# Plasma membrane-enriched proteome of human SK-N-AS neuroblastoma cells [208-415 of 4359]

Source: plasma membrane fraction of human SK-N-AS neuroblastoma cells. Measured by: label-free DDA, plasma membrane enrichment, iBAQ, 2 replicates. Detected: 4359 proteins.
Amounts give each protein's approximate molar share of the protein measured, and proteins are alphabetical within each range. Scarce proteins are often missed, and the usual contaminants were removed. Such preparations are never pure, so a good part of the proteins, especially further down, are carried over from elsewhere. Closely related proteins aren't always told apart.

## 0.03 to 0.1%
ACSL3 (Fatty acid CoA ligase Acsl3); ADGRL2 (Adhesion G protein-coupled receptor L2); AGK (Acylglycerol kinase, mitochondrial); AIFM1 (Apoptosis-inducing factor 1, mitochondrial); ALDOA (Fructose-bisphosphate aldolase A); ANXA11 (Annexin A11); APMAP (Adipocyte plasma membrane-associated protein); ARL6IP1 (ADP-ribosylation factor-like protein 6-interacting protein 1); ARL8A (ADP-ribosylation factor-like protein 8A); ARMC10 (Armadillo repeat-containing protein 10); ASPH (Aspartyl/asparaginyl beta-hydroxylase).
ATAD1 (Outer mitochondrial transmembrane helix translocase); ATAD3A (ATPase family AAA domain-containing protein 3A); ATP5F1D (ATP synthase F(1) complex subunit delta, mitochondrial); ATP5MG (ATP synthase F(0) complex subunit g, mitochondrial); ATP5PF (ATP synthase peripheral stalk subunit F6, mitochondrial); ATP6V0D1 (V-type proton ATPase subunit d 1); ATP6V1A (V-type proton ATPase catalytic subunit A); BET1 (BET1 homolog); BRI3 (Membrane protein BRI3); C1QBP (Complement component 1 Q subcomponent-binding protein, mitochondrial); CD151 (CD151 antigen).
CD47 (Leukocyte surface antigen CD47); CD59 (CD59 glycoprotein); CD99 (CD99 antigen); CERS2 (Ceramide synthase 2); CHCHD3 (MICOS complex subunit MIC19); CHP1 (Calcineurin B homologous protein 1); CKAP4 (Cytoskeleton-associated protein 4); CLTC (Clathrin heavy chain 1); CNIH4 (Protein cornichon homolog 4); COMT (Catechol O-methyltransferase); COX20 (Cytochrome c oxidase assembly protein COX20, mitochondrial).
COX4I1 (Cytochrome c oxidase subunit 4 isoform 1, mitochondrial); COX5B (Cytochrome c oxidase subunit 5B, mitochondrial); CPNE1 (Copine-1); CPNE3 (Copine-3); CTNND1 (Catenin delta-1); CTSC (Dipeptidyl peptidase 1); CTSD (Cathepsin D); CYB561 (Transmembrane ascorbate-dependent reductase CYB561); DDOST (Dolichyl-diphosphooligosaccharide--protein glycosyltransferase 48 kDa subunit); DDX5 (Probable ATP-dependent RNA helicase DDX5); DHX9 (ATP-dependent RNA helicase A).
DNAJC5 (DnaJ homolog subfamily C member 5); DPM1 (Dolichol-phosphate mannosyltransferase subunit 1); EEF2 (Elongation factor 2); EPHA2 (Ephrin type-A receptor 2); ERLIN2 (Erlin-2); ERP29 (Endoplasmic reticulum resident protein 29); FAF2 (FAS-associated factor 2); FLOT2 (Flotillin-2); GANAB (Neutral alpha-glucosidase AB); GLMP (Glycosylated lysosomal membrane protein); GNAI3 (Guanine nucleotide-binding protein G(i) subunit alpha-3).
GNAQ (Guanine nucleotide-binding protein G(q) subunit alpha); GOLGA7 (Golgin subfamily A member 7); GOSR2 (Golgi SNAP receptor complex member 2); GPD2 (Glycerol-3-phosphate dehydrogenase, mitochondrial); H1-2 (Histone H1.2); H2AZ2/H2AZ1 (Histone H2A.V); H3-3A (Histone H3.3); HADHA (Trifunctional enzyme subunit alpha, mitochondrial); HLA-A (HLA class I histocompatibility antigen, A alpha chain); HMOX2 (Heme oxygenase 2); HNRNPA2B1 (Heterogeneous nuclear ribonucleoproteins A2/B1).
HNRNPK (Heterogeneous nuclear ribonucleoprotein K); HNRNPU (Heterogeneous nuclear ribonucleoprotein U); HRAS (GTPase HRas); HSD17B10 (3-hydroxyacyl-CoA dehydrogenase type-2); HSP90AA1 (Heat shock protein HSP 90-alpha); HSPA1B/HSPA1A (Heat shock 70 kDa protein 1B); HSPE1 (10 kDa heat shock protein, mitochondrial); IER3IP1 (Immediate early response 3-interacting protein 1); ILF2 (Interleukin enhancer-binding factor 2); ITGA3 (Integrin alpha-3); ITGAV (Integrin alpha-V).
ITGB5 (Integrin beta-5); JUP (Junction plakoglobin); KHDRBS1 (KH domain-containing, RNA-binding, signal transduction-associated protein 1); KRT18 (Keratin, type I cytoskeletal 18); KRT8 (Keratin, type II cytoskeletal 8); LAMTOR2 (Ragulator complex protein LAMTOR2); LDHB (L-lactate dehydrogenase B chain); LETM1 (Mitochondrial proton/calcium exchanger protein); LMAN1 (Protein ERGIC-53); MBOAT7 (Membrane-bound acylglycerophosphatidylinositol O-acyltransferase MBOAT7); MGST2 (Microsomal glutathione S-transferase 2).
MGST3 (Glutathione S-transferase 3, mitochondrial); MICOS10 (MICOS complex subunit MIC10); MICOS13 (MICOS complex subunit MIC13); MIF (Macrophage migration inhibitory factor); MMP14 (Matrix metalloproteinase-14); MRPL12 (Large ribosomal subunit protein bL12m); MT-ATP6 (ATP synthase F(0) complex subunit a); MYADM (Myeloid-associated differentiation marker); MYL12A/MYL12B/MYL9 (Myosin regulatory light chain 12A); MYL6 (Myosin light polypeptide 6); MYO1C (Unconventional myosin-Ic).
MYOF (Myoferlin); NCL (Nucleolin); NDUFA10 (NADH dehydrogenase [ubiquinone] 1 alpha subcomplex subunit 10, mitochondrial); NDUFA12 (NADH dehydrogenase [ubiquinone] 1 alpha subcomplex subunit 12); NDUFA8 (NADH dehydrogenase [ubiquinone] 1 alpha subcomplex subunit 8); NDUFA9 (NADH dehydrogenase [ubiquinone] 1 alpha subcomplex subunit 9, mitochondrial); NDUFB1 (NADH dehydrogenase [ubiquinone] 1 beta subcomplex subunit 1); NDUFB10 (NADH dehydrogenase [ubiquinone] 1 beta subcomplex subunit 10); NDUFB8 (NADH dehydrogenase [ubiquinone] 1 beta subcomplex subunit 8, mitochondrial); NDUFS8 (NADH dehydrogenase [ubiquinone] iron-sulfur protein 8, mitochondrial); NDUFV1 (NADH dehydrogenase [ubiquinone] flavoprotein 1, mitochondrial).
NME2/NME2P1 (Nucleoside diphosphate kinase B); NNT (NAD(P) transhydrogenase, mitochondrial); NSDHL (Sterol-4-alpha-carboxylate 3-dehydrogenase, decarboxylating); NT5E (5'-nucleotidase); OSTC (Oligosaccharyltransferase complex subunit OSTC); PFN1 (Profilin-1); PGRMC2 (Membrane-associated progesterone receptor component 2); PLAUR (Urokinase plasminogen activator surface receptor); PODXL (Podocalyxin); PON2 (Serum paraoxonase/arylesterase 2); POR (NADPH--cytochrome P450 reductase).
PPT1 (Palmitoyl-protein thioesterase 1); PRAF2 (PRA1 family protein 2); PRDX1 (Peroxiredoxin-1); PRKCA (Protein kinase C alpha type); PTBP1 (Polypyrimidine tract-binding protein 1); RAB21 (Ras-related protein Rab-21); RALB (Ras-related protein Ral-B); RAP2C (Ras-related protein Rap-2c); RCN1 (Reticulocalbin-1); RHOG (Rho-related GTP-binding protein RhoG); RHOT2 (Mitochondrial Rho GTPase 2).
ROMO1 (Reactive oxygen species modulator 1); RPL15 (Large ribosomal subunit protein eL15); RPL17 (Large ribosomal subunit protein uL22); RPL18A (Large ribosomal subunit protein eL20); RPL19 (Large ribosomal subunit protein eL19); RPL23 (Large ribosomal subunit protein uL14); RPL3 (Large ribosomal subunit protein uL3); RPL31 (Large ribosomal subunit protein eL31); RPL32 (Large ribosomal subunit protein eL32); RPL35 (Large ribosomal subunit protein uL29); RPL38 (Large ribosomal subunit protein eL38).
RPL5 (Large ribosomal subunit protein uL18); RPL6 (Large ribosomal subunit protein eL6); RPL8 (Large ribosomal subunit protein uL2); RPL9 (Large ribosomal subunit protein uL6); RPLP1 (Large ribosomal subunit protein P1); RPS12 (Small ribosomal subunit protein eS12); RPS14 (Small ribosomal subunit protein uS11); RPS15A (Small ribosomal subunit protein uS8); RPS16 (Small ribosomal subunit protein uS9); RPS25 (Small ribosomal subunit protein eS25); RPS27 (Small ribosomal subunit protein eS27).
RPS28 (Small ribosomal subunit protein eS28); RPS5 (Small ribosomal subunit protein uS7); RPS7 (Small ribosomal subunit protein eS7); RPS9 (Small ribosomal subunit protein uS4); RRAS (Ras-related protein R-Ras); RTN4 (Reticulon-4); SAMM50 (Sorting and assembly machinery component 50 homolog); SCAMP1 (Secretory carrier-associated membrane protein 1); SCAMP2 (Secretory carrier-associated membrane protein 2); SCARB1 (Scavenger receptor class B member 1); SCCPDH (Saccharopine dehydrogenase-like oxidoreductase).
SDF4 (45 kDa calcium-binding protein); SEC22B (Vesicle-trafficking protein SEC22b); SEC61G (Protein transport protein Sec61 subunit gamma); SET (Protein SET); SFXN3 (Sideroflexin-3); SLC25A10 (Mitochondrial dicarboxylate carrier); SLC25A11 (Mitochondrial 2-oxoglutarate/malate carrier protein); SLC25A4 (ADP/ATP translocase 1); SLC2A1 (Solute carrier family 2, facilitated glucose transporter member 1); SLC38A1 (Sodium-coupled neutral amino acid symporter 1); SLC39A14 (Metal cation symporter ZIP14).
SLC3A2 (Amino acid transporter heavy chain SLC3A2); SPNS1 (Protein spinster homolog 1); SPTAN1 (Spectrin alpha chain, non-erythrocytic 1); SPTBN1 (Spectrin beta chain, non-erythrocytic 1); SRP9 (Signal recognition particle 9 kDa protein); SRPRB (Signal recognition particle receptor subunit beta); SSR4 (Translocon-associated protein subunit delta); SYNGR2 (Synaptogyrin-2); SYNJ2BP (Synaptojanin-2-binding protein); TAGLN2 (Transgelin-2); TECR (Very-long-chain enoyl-CoA reductase).
TIMM50 (Mitochondrial import inner membrane translocase subunit TIM50); TM9SF4 (Transmembrane 9 superfamily member 4); TMED5 (Transmembrane emp24 domain-containing protein 5); TMED9 (Transmembrane emp24 domain-containing protein 9); TMEM14C (Transmembrane protein 14C); TMEM33 (Transmembrane protein 33); TOMM20 (Mitochondrial import receptor subunit TOM20 homolog); TPM4 (Tropomyosin alpha-4 chain); TTYH3 (Protein tweety homolog 3); TUBB (Tubulin beta chain); TUFM (Elongation factor Tu, mitochondrial).
TXNDC5 (Thioredoxin domain-containing protein 5); UQCR10 (Cytochrome b-c1 complex subunit 9); UQCRFS1/UQCRFS1P1 (Cytochrome b-c1 complex subunit Rieske, mitochondrial); VAMP5 (Vesicle-associated membrane protein 5); VAMP7 (Vesicle-associated membrane protein 7); VAPA (Vesicle-associated membrane protein-associated protein A); VDAC3 (Non-selective voltage-gated ion channel VDAC3); YWHAB (14-3-3 protein beta/alpha); YWHAQ (14-3-3 protein theta); ZMPSTE24 (CAAX prenyl protease 1 homolog).